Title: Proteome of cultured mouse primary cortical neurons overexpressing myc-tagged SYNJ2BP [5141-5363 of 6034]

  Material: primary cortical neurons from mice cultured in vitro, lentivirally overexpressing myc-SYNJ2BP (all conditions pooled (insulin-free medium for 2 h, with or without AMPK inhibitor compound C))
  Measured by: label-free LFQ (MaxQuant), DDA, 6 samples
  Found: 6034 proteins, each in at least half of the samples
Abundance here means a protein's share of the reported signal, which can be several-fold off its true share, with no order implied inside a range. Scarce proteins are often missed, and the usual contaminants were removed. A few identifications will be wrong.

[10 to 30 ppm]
  2310022A10Rik (Uncharacterized protein C19orf47 homolog) [Q8R3Y5]
  4933434E20Rik (Protein C1orf43 homolog) [Q8R092]
  Abhd17a (Alpha/beta hydrolase domain-containing protein 17A) [Q99JW1]
  Acox3 (Peroxisomal acyl-coenzyme A oxidase 3) [Q9EPL9]
  Adamts3 (ADAM metallopeptidase with thrombospondin type 1 motif 3) [G3X9D2]
  Adcy6 (Adenylate cyclase type 6) [Q01341]
  Adhfe1 (Hydroxyacid-oxoacid transhydrogenase, mitochondrial) [Q8R0N6]
  Afg1l (AFG1-like ATPase) [Q3V384]
  Ak6 (Adenylate kinase isoenzyme 6) [Q8VCP8]
  Alg11 (GDP-Man:Man(3)GlcNAc(2)-PP-Dol alpha-1,2-mannosyltransferase) [Q3TZM9]
  Ankrd13d (Ankyrin repeat domain-containing protein 13D) [Q6PD24]
  Antkmt (Adenine nucleotide translocase lysine N-methyltransferase) [Q501J2]
  Apaf1 (Apoptotic protease-activating factor 1) [O88879]
  Apip (Methylthioribulose-1-phosphate dehydratase) [Q9WVQ5]
  Arhgap5 (Rho GTPase-activating protein 5) [P97393]
  Arhgef18 (Rho guanine nucleotide exchange factor 18) [Q6P9R4]
  Arih2 (E3 ubiquitin-protein ligase ARIH2) [Q9Z1K6]
  Arl6ip4 (ADP-ribosylation factor-like protein 6-interacting protein 4) [Q9JM93]
  Ascc2 (Activating signal cointegrator 1 complex subunit 2) [Q91WR3]
  Ascc3 (Activating signal cointegrator 1 complex subunit 3) [E9PZJ8]
  Atp11c (Phospholipid-transporting ATPase 11C) [Q9QZW0]
  B4galt7 (Beta-1,4-galactosyltransferase 7) [Q8R087]
  Bcap29 (B-cell receptor-associated protein 29) [Q61334]
  Becn1 (Beclin-1) [O88597]
  Bicd1 (Protein bicaudal D homolog 1) [Q8BR07]
  Bltp3b (Bridge-like lipid transfer protein family member 3B) [A2RSJ4]
  Bmp1 (Bone morphogenetic protein 1) [P98063]
  Brap (BRCA1-associated protein) [Q99MP8]
  Brd9 (Bromodomain-containing protein 9) [Q3UQU0]
  Bsdc1 (BSD domain-containing protein 1) [Q80Y55]
  C2cd4c (C2 calcium-dependent domain-containing protein 4C) [Q5HZI2]
  Caap1 (Caspase activity and apoptosis inhibitor 1) [Q8VDY9]
  Cacna1b (Voltage-dependent N-type calcium channel subunit alpha-1B) [O55017]
  Cald1 (Caldesmon 1) [Q8VCQ8]
  Camk1 (Calcium/calmodulin-dependent protein kinase type 1) [Q91YS8]
  Capn7 (Calpain-7) [Q9R1S8]
  Ccdc85c (Coiled-coil domain-containing protein 85C) [E9Q6B2]
  Ccnt1 (Cyclin-T1) [Q9QWV9]
  Cd44 (CD44 antigen) [P15379]
  Cdkl5 (Cyclin-dependent kinase-like 5) [Q3UTQ8]
  Cdr2l (Cerebellar degeneration-related protein 2-like) [A2A6T1]
  Cgref1 (Cell growth regulator with EF hand domain protein 1) [Q8R1U2]
  Chpf (Chondroitin sulfate synthase 2) [Q6IQX7]
  Clstn2 (Calsyntenin-2) [Q9ER65]
  Cmss1 (Protein CMSS1) [Q9CZT6]
  Cnnm3 (Metal transporter CNNM3) [Q32NY4]
  Cntn5 (Contactin-5) [P68500]
  Commd1 (COMM domain-containing protein 1) [Q8K4M5]
  Creg1 (Protein CREG1) [O88668]
  Csmd2 (CUB and Sushi multiple domains 2) [V9GX34]
  Dagla (Diacylglycerol lipase-alpha) [Q6WQJ1]
  Dennd1a (DENN domain-containing protein 1A) [Q8K382]
  Dimt1 (Dimethyladenosine transferase) [Q9D0D4]
  Diras1 (GTP-binding protein Di-Ras1) [Q91Z61]
  Dnajb14 (DnaJ homolog subfamily B member 14) [Q149L6]
  Dop1a (Protein DOP1A) [Q8BL99]
  Dpp9 (Dipeptidyl peptidase 9) [Q8BVG4]
  Dvl1 (Segment polarity protein dishevelled homolog DVL-1) [P51141]
  Eed (Polycomb protein EED) [Q921E6]
  Eepd1 (Endonuclease/exonuclease/phosphatase family domain-containing protein 1) [Q3TGW2]
  Eif4enif1 (Eukaryotic translation initiation factor 4E transporter) [Q9EST3]
  Eps15 (Epidermal growth factor receptor substrate 15) [P42567]
  Exosc5 (Exosome complex component RRP46) [Q9CRA8]
  Exosc7 (Exosome complex exonuclease RRP42) [Q9D0M0]
  Exosc9 (Exosome complex component RRP45) [Q9JHI7]
  Faim (Fas apoptotic inhibitory molecule 1) [Q9WUD8]
  Fam131b (Protein FAM131B) [Q3TY60]
  Fam171a1 (Family with sequence similarity 171, member A1) [A2ATK9]
  Fam171b (Protein FAM171B) [Q14CH0]
  Fam193a (Protein FAM193A) [Q8CGI1]
  Fbxw11/Btrc (F-box/WD repeat-containing protein 11) [Q5SRY7]
  Fcho2 (F-BAR domain only protein 2) [Q3UQN2]
  Fgf12/Fgf14 (Fibroblast growth factor 12) [P61329]
  Fnbp1 (Formin-binding protein 1) [Q80TY0]
  Fnbp4 (Formin-binding protein 4) [Q6ZQ03]
  Fosl2 (Fos-related antigen 2) [P47930]
  Foxp1 (Forkhead box protein P1) [H3BJ24]
  Frs2 (Fibroblast growth factor receptor substrate 2) [Q8C180]
  Gabrb1 (Gamma-aminobutyric acid receptor subunit beta-1) [P50571]
  Gabrb2 (Gamma-aminobutyric acid receptor subunit beta-2) [P63137]
  Gale (UDP-glucose 4-epimerase) [Q8R059]
  Garem1 (GRB2-associated and regulator of MAPK protein) [Q3UFT3]
  Garnl3 (GTPase-activating Rap/Ran-GAP domain-like protein 3) [Q3V0G7]
  Gfap (Glial fibrillary acidic protein) [P03995]
  Gja1 (Gap junction alpha-1 protein) [P23242]
  Gkap1 (G kinase-anchoring protein 1) [Q9JMB0]
  Gla (Alpha-galactosidase A) [P51569]
  Gpatch8 (G patch domain-containing protein 8) [A2A6A1]
  Grik3 (Glutamate receptor ionotropic, kainate 3) [B1AS29]
  Grm2 (Metabotropic glutamate receptor 2) [Q14BI2]
  Gspt2 (Eukaryotic peptide chain release factor GTP-binding subunit ERF3B) [Q149F3]
  Gstk1 (Glutathione S-transferase kappa 1) [Q9DCM2]
  Gtpbp10 (GTP-binding protein 10) [Q8K013]
  Guf1 (Translation factor Guf1, mitochondrial) [Q8C3X4]
  Hdhd3 (Haloacid dehalogenase-like hydrolase domain-containing protein 3) [Q9CYW4]
  Heatr6 (HEAT repeat-containing protein 6) [Q6P1G0]
  Hira (Protein HIRA) [Q61666]
  Ift27 (Intraflagellar transport protein 27 homolog) [Q9D0P8]
  Imp4 (U3 small nucleolar ribonucleoprotein protein IMP4) [Q8VHZ7]
  Ints10 (Integrator complex subunit 10) [Q8K2A7]
  Ints2 (Integrator complex subunit 2) [Q80UK8]
  Isg20l2 (Interferon-stimulated 20 kDa exonuclease-like 2) [Q3U1G5]
  Itgb5 (Integrin beta-5) [O70309]
  Jak1 (Tyrosine-protein kinase JAK1) [P52332]
  Jak2 (Tyrosine-protein kinase JAK2) [Q62120]
  Kdm1b (Lysine-specific histone demethylase 1B) [Q8CIG3]
  Klhl9/Klhl13 (Kelch-like protein 9) [Q6ZPT1]
  Ksr1 (Kinase suppressor of Ras 1) [Q61097]
  Lix1l (LIX1-like protein) [Q8BQ89]
  Llph (Protein LLP homolog) [Q9D945]
  Lmbr1 (Limb region 1 protein) [Q9JIT0]
  Lrrc49 (Leucine-rich repeat-containing protein 49) [Q91YK0]
  Lrrn3 (Leucine-rich repeat neuronal protein 3) [Q8CBC6]
  Mad2l1bp (MAD2L1-binding protein) [Q9DCX1]
  Magee1 (Melanoma-associated antigen E1) [Q6PCZ4]
  Mbnl2/Mbnl1 (Muscleblind-like protein 2) [Q8C181]
  Mcl1 (Induced myeloid leukemia cell differentiation protein Mcl-1 homolog) [P97287]
  Med14 (Mediator of RNA polymerase II transcription subunit 14) [A2ABV5]
  Med19 (Mediator of RNA polymerase II transcription subunit 19) [Q8C1S0]
  Med24 (Mediator of RNA polymerase II transcription subunit 24) [Q99K74]
  Mettl13 (eEF1A lysine and N-terminal methyltransferase) [Q91YR5]
  Mettl16 (RNA N(6)-adenosine-methyltransferase METTL16) [Q9CQG2]
  Mfsd10 (Major facilitator superfamily domain-containing protein 10) [Q9D2V8]
  Mlc1 (Membrane protein MLC1) [Q8VHK5]
  Mrgbp (MRG/MORF4L-binding protein) [Q9DAT2]
  Mto1 (5-taurinomethyluridine-[tRNA] synthase subunit MTO1, mitochondrial) [Q923Z3]
  Nbr1 (Next to BRCA1 gene 1 protein) [P97432]
  Ncoa1 (Nuclear receptor coactivator 1) [P70365]
  Necab1 (N-terminal EF-hand calcium-binding protein 1) [Q8BG18]
  Noct (Nocturnin) [O35710]
  Nsa2 (Ribosome biogenesis protein NSA2 homolog) [Q9CR47]
  Omg (Oligodendrocyte-myelin glycoprotein) [Q63912]
  P10404 (MLV-related proviral Env polyprotein)
  Pard6a (Partitioning defective 6 homolog alpha) [Q9Z101]
  Pbxip1 (Pre-B-cell leukemia transcription factor-interacting protein 1) [Q3TVI8]
  Pcdhb9 (Protocadherin beta-18) [E9Q5G2]
  Pcdhgc4 (Protocadherin gamma C4) [Q91XX0]
  Pex26 (Peroxisome assembly protein 26) [Q8BGI5]
  Phc1 (Polyhomeotic-like protein 1) [Q64028]
  Plekha6 (Pleckstrin homology domain-containing family A member 6) [Q7TQG1]
  Pnp (Purine nucleoside phosphorylase) [P23492]
  Pnpla6 (Patatin-like phospholipase domain-containing protein 6) [Q3TRM4]
  Pold2 (DNA polymerase delta subunit 2) [O35654]
  Porcn (Protein-serine O-palmitoleoyltransferase porcupine) [Q9JJJ7]
  Ppan (Suppressor of SWI4 1 homolog) [Q91YU8]
  Ppat (Amidophosphoribosyltransferase) [Q8CIH9]
  Ppil2 (RING-type E3 ubiquitin-protein ligase PPIL2) [Q9D787]
  Pptc7 (Protein phosphatase PTC7 homolog) [Q6NVE9]
  Prim2 (DNA primase large subunit) [P33610]
  Prkag1 (5'-AMP-activated protein kinase subunit gamma-1) [O54950]
  Prpf39 (Pre-mRNA-processing factor 39) [Q8K2Z2]
  Ptcd1 (Pentatricopeptide repeat-containing protein 1, mitochondrial) [Q8C2E4]
  Q5EBG8 (Uncharacterized protein C1orf50 homolog)
  Q9D7E4 (UPF0449 protein C19orf25 homolog)
  Rab40c (Ras-related protein Rab-40C) [Q8VHQ4]
  Rab43 (Ras-related protein Rab-43) [Q8CG50]
  Rasal2 (RAS protein activator like 2) [D3YUS5]
  Rbm33 (RNA-binding protein 33) [Q9CXK9]
  Rftn1 (Raftlin) [Q6A0D4]
  Rfx1 (MHC class II regulatory factor RFX1) [P48377]
  Rmnd1 (Required for meiotic nuclear division protein 1 homolog) [Q8CI78]
  Rnf130 (E3 ubiquitin-protein ligase RNF130) [Q8VEM1]
  Rnf157 (E3 ubiquitin ligase Rnf157) [Q3TEL6]
  Rnf170 (E3 ubiquitin-protein ligase RNF170) [Q8CBG9]
  Rnf25 (E3 ubiquitin-protein ligase RNF25) [Q9QZR0]
  Rpp30 (Ribonuclease P protein subunit p30) [O88796]
  Rsbn1 (Lysine-specific demethylase 9) [Q80T69]
  Rspry1 (RING finger and SPRY domain-containing protein 1) [Q8BVR6]
  Saraf (Store-operated calcium entry-associated regulatory factor) [Q8R3Q0]
  Sec22a (Vesicle-trafficking protein SEC22a) [Q8BH47]
  Sema3c (Semaphorin-3C) [Q62181]
  Sema5a/Sema5b (Semaphorin-5A) [Q62217]
  Sgf29 (SAGA-associated factor 29) [Q9DA08]
  Shisa7 (Protein shisa-7) [Q8C3Q5]
  Siae (Sialate O-acetylesterase) [P70665]
  Sil1 (Nucleotide exchange factor SIL1) [Q9EPK6]
  Slc5a3 (Sodium/myo-inositol cotransporter) [Q9JKZ2]
  Slc6a9 (Sodium- and chloride-dependent glycine transporter 1) [P28571]
  Slc7a8 (Large neutral amino acids transporter small subunit 2) [Q9QXW9]
  Slitrk1 (SLIT and NTRK-like protein 1) [Q810C1]
  Smim20 (Small integral membrane protein 20) [D3Z7Q2]
  Snx11 (Sorting nexin-11) [Q91WL6]
  Snx13 (Sorting nexin-13) [Q6PHS6]
  Spag7 (Sperm-associated antigen 7) [Q7TNE3]
  Sparcl1 (SPARC-like protein 1) [P70663]
  Spry2 (Protein sprouty homolog 2) [Q9QXV8]
  Spryd3 (SPRY domain containing 3) [E9Q9B3]
  Stard3 (StAR-related lipid transfer protein 3) [Q61542]
  Stat3 (Signal transducer and activator of transcription 3) [P42227]
  Stim2 (Stromal interaction molecule 2) [P83093]
  Stk38 (Serine/threonine-protein kinase 38) [Q91VJ4]
  Strada (STE20-related kinase adapter protein alpha) [Q3UUJ4]
  Taf9 (Transcription initiation factor TFIID subunit 9) [Q8VI33]
  Tbc1d23 (TBC1 domain family member 23) [Q8K0F1]
  Tbc1d7 (TBC1 domain family member 7) [Q9D0K0]
  Thra (Thyroid hormone receptor alpha) [P63058]
  Thtpa (Thiamine-triphosphatase) [Q8JZL3]
  Tiam2 (Rho guanine nucleotide exchange factor TIAM2) [Q6ZPF3]
  Tjp2 (Tight junction protein 2) [Q9Z0U1]
  Tmem147 (BOS complex subunit TMEM147) [Q9CQG6]
  Tmem168 (Transmembrane protein 168) [Q91VX9]
  Tmem178b (Transmembrane protein 178B) [M0QWJ9]
  Tnrc6b (Trinucleotide repeat-containing gene 6B protein) [Q8BKI2]
  Tnrc6c (Trinucleotide repeat-containing gene 6C protein) [Q3UHC0]
  Trmt1 (tRNA (guanine(26)-N(2))-dimethyltransferase) [Q3TX08]
  Trmt1l (tRNA (guanine(27)-N(2))-dimethyltransferase) [A2RSY6]
  Tsr1 (Pre-rRNA-processing protein TSR1 homolog) [Q5SWD9]
  Tyw1 (S-adenosyl-L-methionine-dependent tRNA 4-demethylwyosine synthase TYW1) [Q8BJM7]
  Ubac1 (Ubiquitin-associated domain-containing protein 1) [Q8VDI7]
  Ubac2 (Ubiquitin-associated domain-containing protein 2) [Q8R1K1]
  Urod (Uroporphyrinogen decarboxylase) [P70697]
  Usp8 (Ubiquitin carboxyl-terminal hydrolase 8) [Q80U87]
  Vps13a (Intermembrane lipid transfer protein VPS13A) [Q5H8C4]
  Vps13c (Intermembrane lipid transfer protein VPS13C) [Q8BX70]
  Vps37a (Vacuolar protein sorting-associated protein 37A) [Q8CHS8]
  Wipf3 (WAS/WASL-interacting protein family member 3) [P0C7L0]
  Wipi2 (WD repeat domain phosphoinositide-interacting protein 2) [Q80W47]
  Xxylt1 (Xyloside xylosyltransferase 1) [Q3U4G3]
  Zbtb20 (Zinc finger and BTB domain-containing protein 20) [Q8K0L9]
  Zfand2b (AN1-type zinc finger protein 2B) [Q91X58]
  Zfp292 (Zinc finger protein 292) [Q9Z2U2]
  Zmiz2 (Zinc finger MIZ domain-containing protein 2) [Q8CIE2]
  Znf280d (Zinc finger protein 280D) [Q68FE8]